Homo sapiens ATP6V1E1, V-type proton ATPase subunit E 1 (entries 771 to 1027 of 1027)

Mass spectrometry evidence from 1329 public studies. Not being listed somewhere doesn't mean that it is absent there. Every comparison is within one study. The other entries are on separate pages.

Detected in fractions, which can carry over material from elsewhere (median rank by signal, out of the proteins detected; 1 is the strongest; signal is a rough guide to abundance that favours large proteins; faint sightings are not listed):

- HEK293T cells, lysosomes	no. 46 of 2700 (1 study)
- NB-EBC1 cells, plasma membrane	no. 83 of 5000 (1 study)
- ARPE-19 cells, late endosomes	no. 75 of 2400 (1 study)
- white matter, extracellular vesicles	no. 93 of 3500 (1 study)
- A549 cells, late endosomes (Homo sapiens with Influenza A virus)	no. 140 of 7200 (1 study)
- cerebral cortex, synaptoneurosomes	no. 130 of 5400 (1 study)
- hippocampus, RIPA buffer extract	no. 120 of 4200 (1 study)
- SH-SY5Y cells, plasma membrane	no. 140 of 4600 (1 study)
- iPSC-derived motor neurons, synaptosomes	no. 130 of 3300 (1 study)
- NBL-S cells, plasma membrane	no. 180 of 4800 (1 study)
- prefrontal cortex, small extracellular vesicles	no. 58 of 510 (1 study)
- NGP cells, plasma membrane	no. 200 of 5500 (1 study)
- SK-N-BE(2)-C cells, plasma membrane	no. 190 of 4900 (1 study)
- hippocampus, lysis buffer extract	no. 190 of 4300 (1 study)
- K562 cells, mitochondria insoluble fraction	no. 160 of 2700 (1 study)
- retina, RIPA buffer extract	no. 230 of 4600 (1 study)
- retina, lysis buffer extract	no. 230 of 4400 (1 study)
- middle frontal gyrus, membranes	no. 140 of 1700 (1 study)
- brain, extracellular vesicles	no. 180 of 2400 (2 studies, 120 to 250)
- NLF cells, plasma membrane	no. 260 of 4300 (1 study)
- K562 cells, lysosomes	no. 240 of 3700 (1 study)
- neuroblastoma xenograft, plasma membrane	no. 280 of 4300 (1 study)
- IMR-90 cells, lysosomes	no. 160 of 1300 (1 study)
- ARPE-19 cells, early endosomes	no. 230 of 2600 (1 study)
- IMR-5 cells, plasma membrane	no. 310 of 4500 (1 study)
- brain, sarkosyl-insoluble fraction	no. 230 of 2500 (1 study)
- seminal plasma, extracellular vesicles	no. 240 of 2200 (1 study)
- A549 cells, early endosomes (Homo sapiens with Influenza A virus)	no. 450 of 7400 (1 study)
- IMR-90 cells, soluble fraction	no. 440 of 7100 (1 study)
- frontal cortex, extracellular matrix	no. 160 of 900 (1 study)
- spinal cord, synaptoneurosomes	no. 400 of 5500 (1 study)
- retina, extracellular vesicles	no. 200 of 1300 (1 study)
- brain, extracellular matrix	no. 210 of 1200 (1 study)
- IMR-90 cells, insoluble fraction	no. 510 of 7300 (1 study)
- cerebral cortex, synaptosomes	no. 180 of 840 (1 study)
- prefrontal cortex, large extracellular vesicles	no. 210 of 1100 (1 study)
- brain, total lysate	no. 220 of 1100 (1 study)
- angular gyrus, Sarkosyl-soluble fraction	no. 440 of 4000 (1 study)
- foreskin fibroblasts, nucleus	no. 460 of 4500 (1 study)
- Kelly cells, plasma membrane	no. 410 of 3400 (1 study)
- engineered vascular tissue, soluble extract	no. 650 of 8100 (1 study)
- retinal pigment epithelium, mitochondria-enriched fraction	no. 470 of 4100 (1 study)
- urine, extracellular vesicles	no. 310 of 1700 (4 studies, 140 to 740)
- substantia nigra, neuromelanin granules	no. 320 of 1800 (1 study)
- iPSC-derived astrocytes, extracellular vesicles (Homo sapiens with JC polyomavirus)	no. 510 of 3600 (1 study)
- MDA-MB-231 cells, membranes	no. 560 of 4300 (1 study)
- SK-N-AS cells, plasma membrane	no. 570 of 4400 (1 study)
- brain white matter, myelin	no. 580 of 4600 (1 study)
- Ewing sarcoma xenograft tumors, plasma membrane (Homo sapiens with Mus musculus)	no. 380 of 1800 (1 study)
- metastatic melanoma tissue, extracellular vesicles	no. 690 of 6000 (1 study)
- K562 cells, lysosomal insoluble fraction	no. 540 of 3600 (1 study)
- red blood cells, membranes	no. 300 of 1100 (1 study)
- Huh7 cells, cytoplasm	no. 700 of 5700 (1 study)
- frontal cortex, high-speed pellet	no. 310 of 1100 (1 study)
- kidney tubulointerstitium, cellular fraction	no. 450 of 2000 (1 study)
- SH-SY5Y cells, extracellular neuromelanin-like granules	no. 440 of 1900 (1 study)
- MRC-5 cells, membranes	no. 550 of 2800 (1 study)
- U2OS cells, microtubule-enriched residue	no. 560 of 2800 (1 study)
- iPSC-derived cardiac fibroblast matrix, decellularized extracellular matrix	no. 800 of 5700 (1 study)
- myoblasts, membranes	no. 580 of 3000 (1 study)
- fetal cortex cerebroids, soluble ECM fraction	no. 570 of 2800 (1 study)
- iPSC-derived astrocytes, extracellular vesicles	no. 650 of 3600 (1 study)
- dermal fibroblasts, extracellular matrix	no. 400 of 1400 (1 study)
- MDA-MB-231 cells, extracellular vesicles	no. 510 of 2000 (1 study)
- glomerulus, cellular fraction	no. 560 of 2300 (1 study)
- HEK293T cells, extracellular vesicles	no. 760 of 4200 (1 study)
- ARPE-19 cells, extracellular vesicles	no. 480 of 1700 (1 study)
- fetal cortex cerebroids, cellular CHAPS-soluble fraction	no. 630 of 2700 (1 study)
- virions (Human betaherpesvirus 5 with Homo sapiens)	no. 640 of 2800 (1 study)
- Jurkat cells, extracellular vesicles	no. 840 of 4600 (1 study)
- K562 cells, mitochondria	no. 690 of 3100 (1 study)
- MCF10A cells, extracellular vesicles	no. 570 of 2100 (1 study)
- HEK293 cells, mitochondria	no. 940 of 5600 (4 studies, 670 to 1600)
- fibroblasts, cytosol	no. 980 of 6100 (1 study)
- AC16 cells, extracellular vesicles	no. 570 of 2000 (1 study)
- fibroblasts, cytosol (Homo sapiens with Murine respirovirus)	no. 980 of 5900 (1 study)
- K562 cells, mitochondria soluble fraction	no. 590 of 2200 (1 study)
- iPSC-derived cortical neurons, insoluble fraction	no. 740 of 3200 (1 study)
- virions (Zaire ebolavirus with Homo sapiens)	no. 780 of 3300 (1 study)
- rhabdomyosarcoma cells, membranes	no. 910 of 4500 (1 study)
- K562 cells, NP-40-soluble fraction	no. 1100 of 5400 (1 study)
- cerebral cortex, microvessels	no. 1200 of 6100 (1 study)
- HCT116 cells, membranes	no. 960 of 3800 (1 study)
- HBEC34-KT cells, culture medium	no. 1100 of 5000 (1 study)
- BEAS-2B cells, cytoplasm	no. 970 of 3800 (1 study)
- U2OS cells, mitochondrial membranes	no. 940 of 3600 (1 study)
- HEK293T cells, microsomes	no. 1300 of 6400 (1 study)
- KE-37 cells, centrosomes	no. 880 of 3000 (1 study)
- HEK293T cells, mitochondria	no. 860 of 2900 (1 study)
- naive pluripotent stem cells, chromatin	no. 1200 of 5600 (1 study)
- HEK293F cells, microsomes	no. 980 of 3500 (1 study)
- angular gyrus, sarkosyl-insoluble fraction	no. 1500 of 7500 (1 study)
- foreskin fibroblasts, cytoplasm	no. 1400 of 5900 (1 study)
- fibroblasts, organelles (Homo sapiens with Murine respirovirus)	no. 1500 of 6700 (1 study)
- fibroblasts, organelles	no. 1600 of 6700 (1 study)
- BLaER1 cells, chromatin	no. 1300 of 4800 (1 study)
- HEK293 cells, soluble fraction	no. 1300 of 4300 (1 study)
- glioblastoma cells, mitochondria-associated membranes	no. 2000 of 7500 (1 study)
- engineered vascular tissue, ECM-enriched extract (guanidine)	no. 2400 of 7800 (1 study)

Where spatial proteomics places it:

- cytosol	NCI-H1568 cells, NCI-H2009 cells, SGBS adipocytes, SGBS preadipocytes, iPSC-CMs, A549 cells
- plasma membrane	MRC-5 cells, fibroblasts
- cytoplasm	MRC-5 cells, fibroblasts
- cytosol, including cytoskeleton	HCC827 cells, MCF7 cells, NCI-H322 cells

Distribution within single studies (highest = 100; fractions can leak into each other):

- skin cancer cell lines 100, prostate cancer cell lines 88, autonomic ganglia cancer cell lines 83, central nervous system cancer cell lines 74, down to stomach cancer cell lines 47
- hCMEC/D3 cells plasma membrane 100, hCMEC/D3 cells crude membranes 68, HBMEC/ciB cells plasma membrane 44, HBMEC/ciB cells crude membranes 32
- SK-BR-3 cells 100, BT-549 cells 76, MCF7 cells 61, HCC1937 cells 60, down to HCC70 cells 51
- T47D cells 100, HCC1419 cells 98, SUM149PT cells 73, HCC38 cells 71, down to MCF7 cells 53
- cortical neurons 100, neural progenitor cells 26, induced pluripotent stem cells 16
- Kupffer cells 100, hepatic stellate cells 89, liver sinusoidal endothelial cells 29, hepatocytes 8
- foreskin fibroblasts 100, embryoid bodies 66, embryonic stem cells 56
- Mono-Mac-6 cells 100, MM1 cells 95, PL-21 cells 95, MM6 cells 82, down to RS4;11 cells 33
- SK-MEL-3 cells 100, SK-MEL-1 cells 53, SH-4 cells 53, G-361 cells 52, down to A375 cells 21
- TALL-104 cells 100, Kasumi-10 cells 97, COG-LL-394h cells 97, COG-LL-355h cells 79, down to HAL-01 cells 40
- TT cells 100, COR-L24 cells 95, SU.86.86 cells 32, KYSE-270 cells 29
- Huh7 cells 100, HLE cells 72, SNU-387 cells 69, PLC/PRF/5 cells 69, down to HuH-1 cells 30
- SK-MEL-2 cells 100, K562 cells 88, LPS141 cells 78, SK-MEL-147 cells 60, down to MCF7 cells 36
- PANC-1 cells 100, MIA PaCa-2 cells 91, SW1990 cells 91, HPAC cells 67, down to Panc 10.05 cells 29
- Huh7 cells 100, PH5CM-LTb1 cells 72, HLE cells 72, SNU-387 cells 69, down to HuH-1 cells 31
- CaOV3 cells 100, JHOC-5 cells 78, NIH:OVCAR-3 cells 67, KURAMOCHI cells 59, down to OVSAHO cells 37
- fractions of neural stem cells: cytosol 100, whole 87, nucleus 34
- fractions of HEK293T cells: microsomes 100, whole 58, REEP5-positive ER membrane vesicles 44
- fractions of HEK293T cells: microsomes 100, whole 55, SEC61b-positive ER membrane vesicles 45

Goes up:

- 6 Gy irradiation (48 h) vs untreated, in PBRM1 knockout cells, in human 1BR3-hTERT immortalized fibroblasts: 1.5-fold (n=2)
- 22Rv1 prostate cancer cells vs benign RWPE-1 cells, both in MEM, in human 22Rv1 prostate cancer cells vs human RWPE-1 benign prostate epithelial cells: 1.7-fold (n=3)
- vemurafenib (24 h) vs untreated, in human A375 melanoma cells: 1.7-fold (n=3)
- hESC-macrophage engraftment vs no macrophages, day 3, in engineered cardiac microtissues from human embryonic stem cell-derived cardiomyocytes and fibroblasts: 1.6-fold (n=7)
- day 70 vs day 0 of differentiation, in human cerebral organoids derived from stem cells: 1.5-fold (n=4)
- day 120 vs day 0 of differentiation, in human cerebral organoids derived from stem cells: 1.5-fold (n=4)
- 1% O2 vs 20% O2 for 7 days, in primary human coronary artery endothelial cells cultured for 7 days: 1.7-fold (n=5)
- neurons vs neural progenitor cells, in cortical neurons differentiated from human induced pluripotent stem cells vs neural progenitor cells differentiated from human induced pluripotent stem cells: 3.7-fold (n=6)
- cortical organoids (IDMA medium) vs undifferentiated iPSCs, in 10-week cortical organoids differentiated from human induced pluripotent stem cells vs human induced pluripotent stem cells (UCLiOO017-A-1 line): 4.4-fold (n=3)
- cortical organoids (BrainPhys medium) vs undifferentiated iPSCs, in 10-week cortical organoids differentiated from human induced pluripotent stem cells vs human induced pluripotent stem cells (UCLiOO017-A-1 line): 3.2-fold (n=3)
- covalent PIN1 inhibitor CL71 vs DMSO, in cultured human cells: 1.3-fold (n=2)
- Torin plus ATR inhibitor vs Torin alone, in cultured human cells (FamB set): 1.3-fold (n=4)
- 14 days of differentiation (PBS) vs undifferentiated, in human neural stem cells differentiated in culture for 14 days vs human neural stem cells in culture: 2.1-fold (n=3)
- embryoid body differentiation vs undifferentiated stem cells, in embryoid bodies differentiated from human HS980 embryonic stem cells vs human HS980 embryonic stem cells: 1.3-fold (n=3)
- 5 µM DDI199 (48 h) vs untreated, in patient-derived GNS166 glioma stem cells: 3.4-fold (n=3)
- 5 µM FRB44 vs untreated, in patient-derived GNS166 glioma stem cells cultured as adherent neural stem cell cultures: 1.7-fold (n=4)
- 5 µM FRB56 vs untreated, in patient-derived GNS166 glioma stem cells cultured as adherent neural stem cell cultures: 2-fold (n=4)
- gefitinib-resistant HCC827/GR vs parental HCC827, in human HCC827 lung adenocarcinoma cells: 2.5-fold (n=3)
- Httex1 72Q-GFP vs GFP alone, in urea-soluble insoluble fraction of human HEK293 cells transfected with huntingtin exon 1 constructs: 2-fold (n=3)
- MG132 vs DMSO in complete medium, in human HEK293T cells: 1.9-fold (n=4)
- MG132 vs DMSO in cysteine-free medium, in human HEK293T cells: 2.2-fold (n=4)
- 14 days on 3D PDMS scaffolds vs day 0, in CD34-positive hematopoietic stem cells from mobilized peripheral blood of healthy donors, expanded in vitro: 1.9-fold (n=4)
- day 12 of HC3X differentiation vs day 0 undifferentiated, in human induced pluripotent stem cells undergoing hepatogenic differentiation: 2.7-fold (n=4)
- day 20 of HC3X differentiation vs day 0 undifferentiated, in human induced pluripotent stem cells undergoing hepatogenic differentiation: 3.1-fold (n=4)
- ulcer edge vs paired non-involved tissue, in ileal biopsies from patients with Crohn's disease: 1.6-fold (n=8)
- day 7 vs day 0 of differentiation, in human imBMEP-A immortalized bone marrow erythroid progenitor cells: 1.6-fold (n=8)
- Inflachromene (5 days) vs untreated, in proliferative early-passage human IMR90 lung fibroblasts: 1.9-fold (n=3)
- induced hepatocytes vs iPSCs, both control, in induced hepatocytes differentiated from human iPSCs in culture vs human induced pluripotent stem cells: 1.6-fold (n=5)
- Ngn2-induced neurons (18 days) vs hiPSCs, in human hiPSC-derived Ngn2-induced neurons vs human hiPSCs: 4.2-fold (n=2)
- day 4 vs day 0 of neuronal differentiation, in H9 human embryonic stem cells differentiating into induced neurons by NGN2 induction: 1.4-fold (n=2)
- day 6 vs day 0 of neuronal differentiation, in H9 human embryonic stem cells differentiating into induced neurons by NGN2 induction: 1.4-fold (n=2)
- day 8 vs day 0 of neuronal differentiation, in H9 human embryonic stem cells differentiating into induced neurons by NGN2 induction: 1.5-fold (n=2)
- day 10 vs day 0 of neuronal differentiation, in H9 human embryonic stem cells differentiating into induced neurons by NGN2 induction: 1.8-fold (n=2)
- day 12 vs day 0 of neuronal differentiation, in H9 human embryonic stem cells differentiating into induced neurons by NGN2 induction: 1.8-fold (n=2)
- 9 days of differentiation vs undifferentiated iPSCs, in human iPSC-derived NGN2-induced glial-free excitatory neurons (igNeurons) differentiated from iPSCs: 3.9-fold (n=3)
- day 40 neurons vs undifferentiated iPSCs, in human iPSC-derived NGN2-induced glial-free excitatory neurons (igNeurons) differentiated from iPSCs: 11-fold (n=3)
- day 7 of neuronal induction vs undifferentiated iPSCs, in human iPSC-derived cells carrying doxycycline-inducible NGN2, cultured feeder-free: 3.2-fold (n=3)
- day 14 of neuronal induction vs undifferentiated iPSCs, in human iPSC-derived cells carrying doxycycline-inducible NGN2, cultured feeder-free: 3-fold (n=3)
- day 7 of neuronal differentiation vs undifferentiated iPSCs, in human KOLF2.1J iPSCs differentiated into neurons in culture: 2.3-fold (n=5)
- day 10 of neuronal differentiation vs undifferentiated iPSCs, in human KOLF2.1J iPSCs differentiated into neurons in culture: 3.9-fold (n=5)
- day 14 of neuronal differentiation vs undifferentiated iPSCs, in human KOLF2.1J iPSCs differentiated into neurons in culture: 4.4-fold (n=5)
- day 21 of neuronal differentiation vs undifferentiated iPSCs, in human KOLF2.1J iPSCs differentiated into neurons in culture: 6.1-fold (n=5)
- day 28 of neuronal differentiation vs undifferentiated iPSCs, in human KOLF2.1J iPSCs differentiated into neurons in culture: 5.7-fold (n=5)
- day 3 vs day 0 of doxycycline-induced NGN3 differentiation, in human NGN3-inducible iPSC-derived neurons (NGN3m line) differentiated in culture: 1.7-fold (n=3)
- day 5 vs day 0 of doxycycline-induced NGN3 differentiation, in human NGN3-inducible iPSC-derived neurons (NGN3m line) differentiated in culture: 1.6-fold (n=3)
- day 11 of differentiation vs day 0 iPSCs, in human Ff-I01 iPSCs differentiated into hepatocyte-like cells in 2D culture: 1.3-fold (n=3)
- day 13 of differentiation vs day 0 iPSCs, in human Ff-I01 iPSCs differentiated into hepatocyte-like cells in 2D culture: 1.7-fold (n=3)
- day 17 of differentiation vs day 0 iPSCs, in human Ff-I01 iPSCs differentiated into hepatocyte-like cells in 2D culture: 2.7-fold (n=2)
- day 21 of differentiation vs day 0 iPSCs, in human Ff-I01 iPSCs differentiated into hepatocyte-like cells in 2D culture: 2.1-fold (n=3)
- MYLIP knockdown vs non-targeting control, in lysosomes isolated by Lyso-IP from human K562 CRISPRi cells (total lysosomal extract): 2-fold (n=3)
- chromophobe renal cell carcinoma tumour vs adjacent healthy kidney tissue, in adjacent non-tumour kidney tissue from patients with chromophobe renal cell carcinoma: 1.6-fold (n=10)
- severe alcohol-related hepatitis vs healthy liver, in RIPA-soluble protein fraction of human liver tissue: 1.7-fold (n=11)
- LNCaP prostate cancer cells vs benign RWPE-1 cells, both in MEM, in human LNCaP prostate cancer cells vs human RWPE-1 benign prostate epithelial cells: 2-fold (n=3)
- 10 nM R1881 vs ethanol vehicle, in human LNCaP cells grown in charcoal-stripped serum medium: 1.6-fold (n=3)
- day 15 of differentiation vs day 0, wild type, in human LUHMES cells differentiated towards neurons in culture: 3-fold (n=3)
- M1 macrophages vs monocytes, in monocyte-derived myeloid cells from healthy human blood donors vs monocytes from healthy human blood donors: 2.1-fold (n=3)
- M2 macrophages vs monocytes, in monocyte-derived myeloid cells from healthy human blood donors vs monocytes from healthy human blood donors: 2.3-fold (n=3)
- FGF2 (24 h) vs control, in human MCF-7 breast cancer cells: 2-fold (n=3)
- FGF4 (24 h) vs control, in human MCF-7 breast cancer cells: 1.7-fold (n=3)
- palbociclib (7 days) vs DMSO, in serum-containing medium, in human MDA-MB-231 breast cancer cells: 1.4-fold (n=2)
- palbociclib (7 days) vs DMSO, serum-free medium for the last 24 h, in human MDA-MB-231 breast cancer cells: 1.3-fold (n=3)
- palbociclib (7 days) vs DMSO, in serum-free culture medium of human MDA-MB-231 breast cancer cells: 1.5-fold (n=3)
- radioresistant vs parental (radiosensitive), in human MDA-MB-231 triple-negative breast cancer cells: 1.5-fold (n=3)
- E14 (1 µM, 18 h) vs DMSO, in human MM.1S multiple myeloma cells: 1.6-fold (n=4)
- interferon gamma (M1 polarisation) vs M-CSF-only control, in surface proteins of human monocyte-derived macrophages differentiated in culture from CD14+ blood monocytes: 1.5-fold (n=2)
- neural progenitor cells vs pluripotent stem cells, in neural progenitor cells differentiated from human induced pluripotent stem cells vs human induced pluripotent stem cells: 1.7-fold (n=6)
- RMC-7977 (168 h) vs DMSO, in human PANC-1 pancreatic cancer cells: 1.7-fold (n=3)
- day 59 duct-like organoids vs day 13 pancreatic progenitors, in pancreatic cells differentiated in vitro from human embryonic stem cell line HUES8: 1.3-fold (n=3)
- 5 uM brequinar (7 days) vs DMSO, in human PaTu-8902 pancreatic cancer cells: 1.4-fold (n=3)
- PC3 prostate cancer cells vs benign RWPE-1 cells, both in MEM, in human PC3 prostate cancer cells vs human RWPE-1 benign prostate epithelial cells: 1.6-fold (n=3)
- day 18 vs day 0 of neuronal induction, 2D culture, in human ReNcell neural stem cells differentiated into neurons: 2-fold (n=2)
- differentiation for 10 days vs undifferentiated, wild type, in human SH-SY5Y neuroblastoma cells: 1.6-fold (n=3)
- day 60 vs day 40, in intact dorsal forebrain-enriched telencephalic organoids grown from human H9 embryonic stem cells: 1.4-fold (n=3)
- PMA-differentiated M0 macrophages vs undifferentiated THP-1 monocytes, in PMA-differentiated human THP-1 macrophages vs human THP-1 cells: 2.1-fold (n=3)
- 2% DMSO vs N2B27 medium without DMSO, in human naive pluripotent stem cells differentiated in 2D culture toward trophectoderm: 1.7-fold
- aging vs control, in human WI-38 fibroblast cells: 1.5-fold

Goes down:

- development group (neonates and infants) vs children and adults, in brain microvessels isolated from post-mortem human cortex: 2.7-fold (n=10)
- Plasmax vs DMEM culture medium, in human CRL-1620 brain cancer cells: 2.3-fold (n=3)
- E326K GCase overexpression vs empty vector, in human Flp-In T-REx HEK293 cells inducibly expressing V5-FLAG-tagged GCase or empty vector: 1.5-fold (n=2)
- CRISTA (SMIM26) knockout vs scramble control, in mitochondria isolated from human HEK293T cells: 1.5-fold (n=4)
- LYSET knockout vs wild type, in lysosomes purified from human HEK293T cells: 2.3-fold (n=3)
- HNF4A DNA-binding domain deletion vs wild type, at day 9, in hepatic progenitor cells (day 9 of differentiation) derived from human embryonic stem cells: 2-fold (n=4)
- HNF4A DNA-binding domain deletion vs wild type, at day 16, in immature hepatocytes (day 16 of differentiation) derived from human embryonic stem cells: 1.7-fold (n=4)
- iPSC 201B7 vs parental dermal fibroblasts, in human induced pluripotent stem cells 201B7 vs human dermal fibroblasts HDF1388 in culture: 1.8-fold (n=3)
- chronic BRAF-inhibitor resistant vs parental, both DMSO-treated, in human K029A melanoma cells: 3.2-fold (n=3)
- ATP6V1E1 knockdown vs non-targeting control, in lysosomes isolated by Lyso-IP from human K562 CRISPRi cells (total lysosomal extract): 12-fold (n=3)
- polyomavirus BK nephropathy vs stable graft function control, in formalin-fixed paraffin-embedded kidney transplant biopsies from patients: 2.4-fold (n=5, technical repeats)
- NEDD4 siRNA knockdown vs control siRNA, in human MDA-MB-231 breast cancer cells: 1.3-fold (n=3)
- leiomyosarcoma vs undifferentiated pleomorphic sarcoma, in formalin-fixed paraffin-embedded soft tissue sarcoma tumours from patients: 1.5-fold (n=10)
- synovial sarcoma vs undifferentiated pleomorphic sarcoma, in formalin-fixed paraffin-embedded soft tissue sarcoma tumours from patients: 1.6-fold (n=8)
- reconditioning with whole blood vs decellularized, in tissue-engineered human veins: 1.4-fold (n=15)

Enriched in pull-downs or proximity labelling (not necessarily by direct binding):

- TMEM192-HA Lyso-IP of wild type cells vs cells without HA tag, in anti-HA Lyso-IP from human ARPE19 cells: 4.9-fold (n=4)
- nanoparticle set A enrichment vs no nanoparticles, in human cerebrospinal fluid peptides in the flow-through of mixed-mode anion exchange glycopeptide enrichment: quantified only in Nanoparticle A (n=2)
- Sid bait pull-down vs resin without bait, untreated cells, in Sid-bait resin pull-downs from human cultured cells: 62-fold (n=3)
- Sid bait pull-down vs resin without bait, monensin-treated cells, in Sid-bait resin pull-downs from human cultured cells: 230-fold (n=3)
- FLAG-ACAD11 pull-down vs empty vector control pull-down, in anti-FLAG pull-downs from human HEK293 cells: 3.7-fold (n=5)
- DOR-APEX2 pull-down vs cytoplasmic GFP-APEX2 pull-down, both with non-targeting siRNA, in streptavidin pull-downs of APEX2-biotinylated proteins from human HEK293 Flp-In cells: 3.7-fold (n=3)
- TMEM192-3xHA vs TMEM192-2xFLAG IP, in parental cells, in lysosome immunoprecipitations from human 293T cells expressing tagged TMEM192: 150-fold (n=4)
- lysosomal APEX2 (LAMP1) vs cytosolic APEX2 (NES), in streptavidin pull-downs of APEX2-biotinylated proteins from human HEK293T cells: 5.1-fold (n=3)
- late endosome/lysosome APEX2 (LAMTOR1) vs cytosolic APEX2 (NES), in streptavidin pull-downs of APEX2-biotinylated proteins from human HEK293T cells: 2.4-fold (n=3)
- HA-FBXO31(ΔF-box, D334N) pull-down vs no-bait control, untreated cells, in anti-HA pull-downs from FBXO31-knockout human HEK293T cells expressing HA-FBXO31(ΔF-box, D334N) vs FBXO31-knockout human HEK293T cells without HA-tagged bait, anti-HA pull-downs: quantified only in D334N IP (n=3)
- NUDT5 Y74F-3xFlag pull-down vs untagged control pull-down, in anti-FLAG pull-downs from human HEK293T cells: 3-fold (n=3, technical repeats)
- 3D spheres enriched for cancer stem cells vs adherent 2D culture, in primary high-grade serous ovarian cancer cells derived from patient ascites and cultured ex vivo: 2-fold (n=10)
- 3xFLAG-NCOA7-AS pull-down vs control pull-down, in anti-FLAG pull-downs from human U87-MG glioblastoma cells stably expressing NCOA7-AS constructs: 35-fold (n=3)

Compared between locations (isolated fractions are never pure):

- late vs early endosomes, infected without amphotericin B, in Homo sapiens A549 cells: 4.8-fold higher (n=3)
- density fraction 7 (mitochondria-enriched EVs) vs fraction 4 (endo-lysosomal-enriched EVs), in extracellular vesicles isolated by density gradient from postmortem brain tissue of individuals with Alzheimer's disease: 2.1-fold lower (n=8)
- immune-enriched vs tumor-enriched cellular neighborhood, in archival FFPE triple-negative breast cancer tissue, laser-microdissected cellular neighborhoods: 3.3-fold higher (n=4)
- nucleus vs cytosol, resting cells, in Homo sapiens CD4+ T cells: 3-fold lower (n=3)
- membrane/organelle fraction vs cytosol, resting cells, in Homo sapiens CD4+ T cells: 2.4-fold lower (n=3)
- cortical plate vs ventricular zone, in microdissected layers of human developing neocortex: 2.1-fold higher (n=4, technical repeats)
- foreskin fibroblasts vs H9 embryonic stem cells, in Homo sapiens: 1.8-fold higher (n=3)
- foreskin fibroblasts vs HS980 embryonic stem cells, in Homo sapiens: 1.6-fold higher (n=3)
- nuclear vs cytoplasmic fraction, mock-infected, in Homo sapiens foreskin fibroblasts: 5-fold higher (n=3)
- HBMEC/ciB vs hCMEC/D3 plasma membrane, in Homo sapiens plasma membrane: 2.3-fold lower (n=3)
- immortalized HCMEC/D3 cells vs primary HBMVEC, in Homo sapiens: 1.8-fold lower (n=3)
- nuclear fraction vs cytoplasmic fraction, in Homo sapiens HEK293F cells: 1.7-fold lower (n=4)
- microsomes vs cell lysate, in human HEK293T cells expressing cleavable epitope-tagged REEP5: 1.5-fold higher (n=3)
- microsomes vs cell lysate, in human HEK293T cells expressing cleavable epitope-tagged SEC61b: 1.7-fold higher (n=3)
- hepatic stellate cells vs hepatocytes, in Homo sapiens: 12-fold higher (n=3)
- neurites vs somata, wild-type ZNF804A, in Homo sapiens iPSC-derived cortical neurons: 1.7-fold higher (n=5)
- KURAMOCHI vs OVSAHO cells, in Homo sapiens: 1.6-fold higher (n=6)
- KURAMOCHI vs CAOV3 cells, in Homo sapiens: 1.7-fold lower (n=6)
- liver sinusoidal endothelial cells vs hepatocytes, in Homo sapiens: 3.7-fold higher (n=3)
- monocytes vs CD8+ T cells, in Homo sapiens: 2.9-fold higher (n=4)
- nucleus vs whole cell input, in human neural stem cells: 2.2-fold lower (n=4)
- nucleus vs cytosol, in human neural stem cells: 2.7-fold lower (n=4)
- hSYN1::dTomato+ neurons vs SOX2::EGFP+ progenitors at day 40, in Homo sapiens: 1.7-fold higher (n=3)
- hSYN1::dTomato+ neurons vs SOX2::EGFP+ progenitors at day 60, in Homo sapiens: 1.8-fold higher (n=3)
- hSYN1::dTomato+ neurons vs SOX2::EGFP+ progenitors at day 90, in Homo sapiens: 1.4-fold higher (n=3)
- hSYN1::dTomato+ neurons vs SOX2::EGFP+ progenitors at day 120, in Homo sapiens: 1.3-fold higher (n=3)
- islets vs exocrine tissue, non-pregnant, in Homo sapiens: 2.5-fold higher (n=6)
- PC3 vs 22RV1 cells, both vehicle controls in full medium, in Homo sapiens: 2.8-fold lower (n=2)
- large EVs vs small EVs, both from non-demented controls, in Homo sapiens prefrontal cortex: 5.9-fold lower (n=3, technical repeats)
- white matter vs cortex in control brain, in laser-microdissected formalin-fixed post-mortem human brain tissue: 1.6-fold lower (n=3)

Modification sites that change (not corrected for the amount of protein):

- K10 ubiquitylation (GlyGly on lysine) (P36543): atrial fibrillation vs sinus rhythm, in left atrial appendage tissue of patients undergoing cardiac valve surgery: 1.7-fold higher (n=3)